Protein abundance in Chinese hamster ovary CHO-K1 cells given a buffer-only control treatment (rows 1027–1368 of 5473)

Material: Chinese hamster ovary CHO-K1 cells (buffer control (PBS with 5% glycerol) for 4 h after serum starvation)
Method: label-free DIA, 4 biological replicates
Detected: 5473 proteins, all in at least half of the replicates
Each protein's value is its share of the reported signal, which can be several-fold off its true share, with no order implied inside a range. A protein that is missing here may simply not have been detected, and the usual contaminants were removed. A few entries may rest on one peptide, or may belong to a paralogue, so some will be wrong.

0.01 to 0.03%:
Gene	Protein name
Acad9	Acyl-CoA dehydrogenase family member 9, mitochondrial
Ada	Adenosine deaminase
Adpgk	ADP-dependent glucokinase
Adrm1	Adhesion regulating molecule 1
Ap2m1	AP-2 complex subunit mu
Arf6	ADP-ribosylation factor 6
Arfip1	Arfaptin-1
Asah1	Acid ceramidase
Asns	Asparagine synthetase [glutamine-hydrolyzing]
Atp5f1d	ATP synthase F1 subunit delta
Atp5me	ATP synthase subunit e, mitochondrial
Bst2	Bone marrow stromal antigen 2
Cav1	Caveolin
Cbx5	Chromobox 5
Ccs	Superoxide dismutase copper chaperone
Celf1	CUG-BP-and ETR-3-like factor 1
Clns1a	Methylosome subunit pICln
Clpp	ATP-dependent Clp protease proteolytic subunit
Cnbp	CCHC-type zinc finger nucleic acid binding protein
Cops8	COP9 signalosome complex subunit 8
COX2	Cytochrome c oxidase subunit 2
Cpne3	Copine III
Cpt2	Carnitine O-palmitoyltransferase 2, mitochondrial
Cstf3	Cleavage stimulation factor 77 kDa subunit
Ctdp1	RNA polymerase II subunit A C-terminal domain phosphatase
Cul2	Cullin-2
Cul5	Cullin-5
Cyria	CYFIP-related Rac1 interactor A
Ddx10	ATP-dependent RNA helicase
Ddx23	RNA helicase
Dhodh	Dihydroorotate dehydrogenase (quinone), mitochondrial
Dld	Dihydrolipoyl dehydrogenase
Dnph1	2'-deoxynucleoside 5'-phosphate N-hydrolase 1
Ehd3	EH domain-containing protein 3
Eif4a2	RNA helicase
Enoph1	Enolase-phosphatase E1
Ergic3	Endoplasmic reticulum-Golgi intermediate compartment protein
Fkbp11	peptidylprolyl isomerase
Fkbp2	peptidylprolyl isomerase
Fkbp8	peptidylprolyl isomerase
Fuca1	Alpha-L-fucosidase
Gigyf2	GRB10-interacting GYF protein 2 isoform X1
Golga3	Golgin A3
Hebp1	Heme-binding protein 1
Hmox2	Heme oxygenase
Hnrnph3	Heterogeneous nuclear ribonucleoprotein H3
Hsd17b12	Very-long-chain 3-oxoacyl-CoA reductase
Htra2	HtrA serine peptidase 2
I79_000063	Melanoma inhibitory activity protein 3
I79_000124	Tropomodulin-3
I79_000350	Succinyl-CoA ligase
I79_000633	UBX domain-containing protein 7
I79_000762	Plastin-1
I79_001087	Notchless protein-like 1
I79_001128	Structural maintenance of chromosomes protein 2
I79_001279	Hsp90 co-chaperone Cdc37
I79_001457	Ras GTPase-activating protein-binding protein 1
I79_001511	Protein KIAA1967-like
I79_001893	Nardilysin
I79_002218	Guanine nucleotide-binding protein G(s) subunit alpha
I79_002383	Nuclear protein localization protein 4-like
I79_002425	COP9 signalosome complex subunit 1
I79_002440	Essential for reactive oxygen species protein
I79_003013	Abl interactor 2
I79_003112	ADP-ribosylation factor
I79_003216	Peptidyl-prolyl cis-trans isomerase
I79_003224	Signal recognition particle receptor subunit beta
I79_003262	Toll-like receptor 9
I79_003416	RRP12-like protein
I79_003758	Huntingtin-interacting protein K
I79_003849	Amino acid transporter
I79_003884	Probable ATP-dependent RNA helicase DDX46
I79_004200	Replication protein A 32 kDa subunit
I79_004464	Dynein light intermediate chain
I79_004539	Histone H3
I79_004688	Eukaryotic translation initiation factor 5
I79_004690	Eukaryotic translation initiation factor 5
I79_004954	Insulin-degrading enzyme
I79_005085	Coatomer subunit epsilon
I79_005122	Large ribosomal subunit protein eL20
I79_005311	Protein phosphatase 1 regulatory subunit 7
I79_005487	Exosome complex exonuclease RRP44
I79_005547	Thioredoxin-like protein 1
I79_005909	Peptidyl-prolyl cis-trans isomerase
I79_006198	Septin
I79_006201	Ubiquitin-conjugating enzyme E2 A
I79_006282	Nuclear cap-binding protein subunit 1
I79_006398	Eukaryotic translation initiation factor 3 subunit A
I79_006608	Mesencephalic astrocyte-derived neurotrophic factor
I79_006660	Glutathione peroxidase
I79_006816	Carboxypeptidase
I79_006890	Adenylate kinase 2, mitochondrial
I79_007259	Huntingtin-interacting protein 1
I79_007265	14-3-3 protein gamma
I79_007312	Nuclear pore complex protein Nup205
I79_007624	non-specific serine/threonine protein kinase
I79_007770	Canalicular multispecific organic anion transporter 2
I79_007934	Hematological and neurological expressed 1-like protein
I79_007990	40S ribosomal protein S9
I79_007995	Secretory carrier-associated membrane protein
I79_008141	Serine/threonine-protein phosphatase PGAM5, mitochondrial
I79_008168	Endophilin-A2
I79_008418	Vacuolar protein sorting-associated protein 4B
I79_008461	3-hydroxyisobutyrate dehydrogenase
I79_008479	Eukaryotic translation elongation factor 1 epsilon-1
I79_008533	Pumilio domain-containing protein C14orf21-like
I79_008799	Mitochondrial-processing peptidase subunit beta
I79_009098	Protein FAM98A
I79_009427	Transmembrane emp24 domain-containing protein 10
I79_009468	La-related protein 1
I79_009597	NAD(P)H-hydrate epimerase
I79_009655	Integrin beta
I79_009906	N-acylneuraminate cytidylyltransferase
I79_010238	Superkiller viralicidic activity 2-like 2
I79_010531	Zinc finger RNA-binding protein
I79_010649	E3 SUMO-protein ligase RanBP2
I79_010783	Transcription elongation factor SPT5
I79_010923	Reticulon
I79_011094	Mitochondrial proton/calcium exchanger protein
I79_011124	Sorting nexin-2
I79_011418	Zyxin
I79_011599	Coiled-coil domain-containing protein 43
I79_011730	Vacuolar protein-sorting-associated protein 25
I79_012085	Chloride intracellular channel protein
I79_012242	Ubiquitin carboxyl-terminal hydrolase
I79_012300	Acyl-coenzyme A thioesterase 2, mitochondrial
I79_012459	Splicing factor U2AF 35 kDa subunit
I79_012548	Kinesin-like protein KIF15
I79_012731	BAT2 domain-containing protein 1
I79_012811	Aspartyl/asparaginyl beta-hydroxylase
I79_013090	Myosin-Vb
I79_013167	Guanine nucleotide-binding protein-like 1
I79_013360	Bleomycin hydrolase
I79_013503	Extended synaptotagmin-1
I79_013510	Cyclin-dependent kinase 2
I79_013801	PEST proteolytic signal-containing nuclear protein
I79_013824	BOS complex subunit NCLN
I79_013997	Heterogeneous nuclear ribonucleoprotein L-like
I79_014180	Phosphatidylinositol transfer protein alpha isoform
I79_014347	Signal recognition particle subunit SRP68
I79_014425	Ribosome assembly factor mrt4
I79_014598	Protein ERGIC-53
I79_014744	Ubiquitin carboxyl-terminal hydrolase 14
I79_014862	Prefoldin subunit 3
I79_015367	Cytochrome c1, heme protein, mitochondrial
I79_015398	Phosphoinositide phospholipase C
I79_015459	Ubiquilin-2
I79_015935	SWI/SNF-related matrix-associated actin-dependent regulator of chromatin subfamily B member 1
I79_016238	DNA-directed RNA polymerases I and III subunit RPAC1
I79_016254	Malignant T cell amplified sequence 1
I79_016345	Succinyl-CoA ligase
I79_016505	UPF0183 protein C16orf70-like
I79_016606	non-specific serine/threonine protein kinase
I79_016735	UBX domain-containing protein 1
I79_016752	L-asparaginase
I79_016821	Polymerase delta-interacting protein 3
I79_016847	Transcription factor BTF3
I79_016910	Platelet-activating factor acetylhydrolase IB subunit alpha1
I79_016952	Nicotinamide phosphoribosyltransferase
I79_016957	Actin-binding protein anillin
I79_017096	Pescadillo-like
I79_017691	Annexin
I79_017808	26S proteasome non-ATPase regulatory subunit 2
I79_017821	Translation initiation factor eIF2B subunit epsilon
I79_017917	Nuclear pore complex protein Nup98-Nup96
I79_018226	Tubulin-specific chaperone D
I79_018324	Inositol-1-monophosphatase
I79_018369	Major vault protein
I79_018423	Craniofacial development protein 1
I79_018616	Small ubiquitin-related modifier
I79_019099	Fermitin family-like 2
I79_019291	AP-2 complex subunit alpha
I79_019506	Endoplasmic reticulum metallopeptidase 1
I79_019639	Kinesin-like protein
I79_019691	Cytochrome c oxidase subunit 5A, mitochondrial
I79_019943	GTPase-activating protein and VPS9 domain-containing protein 1
I79_019976	EMILIN-2
I79_019991	DnaJ-like subfamily A member 1
I79_020003	Hairy and enhancer of split-related protein HELT
I79_020018	DNA-directed RNA polymerase subunit beta
I79_020326	Surfeit locus protein 4
I79_020345	B-cell CLL/lymphoma 7 protein family member C
I79_020378	Ras-related protein Rab-6A
I79_020387	Spectrin alpha chain, brain
I79_020720	SMC hinge domain-containing protein
I79_020769	SEC23-interacting protein
I79_020820	Twinfilin-1
I79_020822	Protein RRP5-like
I79_020976	Sister chromatid cohesion protein PDS5-like A
I79_021028	Emerin
I79_021377	Ataxin-10
I79_021415	Voltage-gated potassium channel subunit beta-1
I79_021722	Tripeptidyl-peptidase 1
I79_021796	Interferon-inducible protein
I79_021812	Transcription factor p65
I79_022054	Far upstream element-binding protein 3
I79_022091	Protein kinase C delta-binding protein
I79_022098	Ferritin
I79_022285	Succinate dehydrogenase [ubiquinone] iron-sulfur subunit, mitochondrial
I79_022515	Serine/threonine-protein phosphatase
I79_022524	Flap endonuclease 1
I79_022534	Amidophosphoribosyltransferase
I79_022902	Pumilio domain-containing protein KIAA0020-like
I79_023202	Endothelial differentiation-related factor 1
I79_023269	Isoamyl acetate-hydrolyzing esterase 1 homolog
I79_023362	Sulfurtransferase
I79_023463	Serine/threonine-protein phosphatase 2A activator
I79_023494	Heterogeneous nuclear ribonucleoprotein U-like protein 2
I79_023644	Eukaryotic translation initiation factor 4E
I79_023832	Leucine-rich repeat flightless-interacting protein 1
I79_023952	UDP-N-acetylhexosamine pyrophosphorylase-like protein 1
I79_023986	Nuclear fragile X mental retardation-interacting protein 2
I79_023988	Pinin
I79_024091	Pre-mRNA-processing-splicing factor 8
I79_024971	26S proteasome non-ATPase regulatory subunit 1
I79_025368	Serine/threonine-protein phosphatase
I79_025790	Replication protein A 70 kDa DNA-binding subunit
Idh3b	Isocitrate dehydrogenase
ilk	Scaffold protein ILK
Ivd	Isovaleryl-CoA dehydrogenase, mitochondrial
Kpna6	Importin subunit alpha
LOC100752211	NADH-cytochrome b5 reductase
LOC100753254	Glutathione S-transferase
LOC100763310	Splicing factor U2AF subunit
LOC100768693	Cathepsin L
LOC100773780	Prefoldin subunit 4
Lsm4	U6 snRNA-associated Sm-like protein LSm4
MAP2K1	Dual specificity mitogen-activated protein kinase kinase 1
Me2	Malic enzyme
Mrpl21	Large ribosomal subunit protein bL21m
Myg1	MYG1 exonuclease isoform X1
Naga	Alpha-galactosidase
Nat10	RNA cytidine acetyltransferase
Ncoa5	Nuclear receptor coactivator 5
Ndufs3	NADH dehydrogenase [ubiquinone] iron-sulfur protein 3, mitochondrial
Ngdn	Neuroguidin
Nup107	Nuclear pore complex protein
Nup35	Nucleoporin NUP53
Nup37	Nucleoporin 37
Nup62	Nuclear pore glycoprotein p62
Oxct1	Succinyl-CoA:3-ketoacid-coenzyme A transferase
Pak2	non-specific serine/threonine protein kinase
Pcyox1	Prenylcysteine oxidase 1
Pgm3	Phosphoacetylglucosamine mutase
Pitrm1	Pitrilysin metalloproteinase 1
Ppm1b	protein-serine/threonine phosphatase
Ppp1r18	Phostensin
Ppp6r3	Protein phosphatase 6, regulatory subunit 3
Prim1	DNA primase
Prkar1a	cAMP-dependent protein kinase type I-alpha regulatory subunit
PROSC	Pyridoxal phosphate homeostasis protein
Prpf4	Pre-mRNA processing factor 4
Pspc1	Paraspeckle component 1
Rab9a	RAB9, member RAS oncogene family
Rae1	Rae1 protein homolog
Rala	RAS like proto-oncogene A
Rpa3	Replication protein A 14 kDa subunit
Rpe	Ribulose-phosphate 3-epimerase
Rpl35	Large ribosomal subunit protein uL29
Rpp40	Ribonuclease P 40 subunit
Rrm1	Ribonucleoside-diphosphate reductase
Sar1b	small monomeric GTPase
Sec23a	Protein transport protein SEC23
Sec24c	Protein transport protein Sec24C
Serpinb1	Leukocyte elastase inhibitor
Sh3bgrl3	SH3 domain-binding glutamic acid-rich-like protein
Skic8	Superkiller complex protein 8
Slk	non-specific serine/threonine protein kinase
Smarca4	Putative global transcription activator SNF2L4
Smc1a	Structural maintenance of chromosomes protein
Snx1	Sorting nexin-1
SRI	Sorcin
Stx12	Syntaxin-12
Tgm2	Protein-glutamine gamma-glutamyltransferase 2
Thumpd1	THUMP domain containing 1
Tmx2	Thioredoxin-related transmembrane protein 2
Tnfsf9	Tumor necrosis factor (ligand) superfamily, member 9
Tor1aip1	Torsin-1A-interacting protein 1
Trmt2a	tRNA (uracil(54)-C(5))-methyltransferase
Tubg1	Tubulin gamma chain
Twsg1	Twisted gastrulation BMP signaling modulator 1
Txlna	Alpha-taxilin
Uap1	UDP-N-acetylglucosamine pyrophosphorylase 1
Ube2e3	Ubiquitin-conjugating enzyme E2 E3
Usp39	ubiquitinyl hydrolase 1
Yes1	Tyrosine-protein kinase
Zmpste24	CAAX prenyl protease

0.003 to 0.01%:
Gene	Description
Actl6a	Actin-like 6A
Agk	Acylglycerol kinase, mitochondrial
Ap2a2	AP-2 complex subunit alpha
Atp6v0d1	V-type proton ATPase subunit
Atp6v1g1	V-type proton ATPase subunit G
Cog4	Conserved oligomeric Golgi complex subunit 4
Ctnnbl1	Beta-catenin-like protein 1
Eps8	Epidermal growth factor receptor kinase substrate 8
Ftsj3	pre-rRNA processing protein FTSJ3
Ghitm	Growth hormone-inducible transmembrane protein
Gtf2f2	General transcription factor IIF subunit 2
Gtf3c3	General transcription factor 3C polypeptide 3
I79_000083	isoleucine--tRNA ligase
I79_000638	choline-phosphate cytidylyltransferase
I79_002900	Nuclear pore complex protein Nup160
I79_003120	RNA-binding protein 28
I79_005296	Glypican-1
I79_005485	Netrin receptor UNC5
I79_005635	RNA helicase aquarius
I79_005885	Ribonucleoprotein PTB-binding 1
I79_005970	HIV Tat-specific factor 1-like
I79_006999	Acetyl-CoA carboxylase 1
I79_007487	Charged multivesicular body protein 4b
I79_008975	Neuroplastin
I79_009173	Tudor domain-containing protein 12
I79_009807	Transmembrane 9 superfamily member
I79_010838	ribose-5-phosphate isomerase
I79_011389	ATP synthase subunit
I79_012784	Tubulin-folding cofactor B
I79_012995	Programmed cell death protein 10
I79_015119	Insulin-like growth factor 2 mRNA-binding protein 3
I79_016449	U6 snRNA-associated Sm-like protein LSm2
I79_017000	Liprin-beta-1
I79_017353	Nodal modulator 1
I79_017381	Synapse-associated protein 1
I79_018016	Coiled-coil domain-containing protein 102A
I79_019097	ADP-ribosylation factor-like protein 2
I79_019712	Ubiquitin-associated protein 2
I79_020190	General vesicular transport factor p115
I79_020974	Serine protease HTRA1
I79_021582	Nucleoporin p54
I79_021853	Pre-mRNA-processing factor 40-like A
I79_022367	Nucleobindin-2
I79_022499	H/ACA ribonucleoprotein complex subunit 2
I79_022931	Hexokinase-2
I79_023076	Torsin-1B
I79_023237	Leucine-rich repeat-containing protein 47
I79_024732	inorganic diphosphatase
I79_025096	PDZ and LIM domain protein 5
I79_025282	sulfate adenylyltransferase
Mark2	non-specific serine/threonine protein kinase
Nutf2	Nuclear transport factor 2
Psmf1	Proteasome inhibitor PI31 subunit
Rps6ka3	non-specific serine/threonine protein kinase
Senp3	SUMO/sentrin specific peptidase 3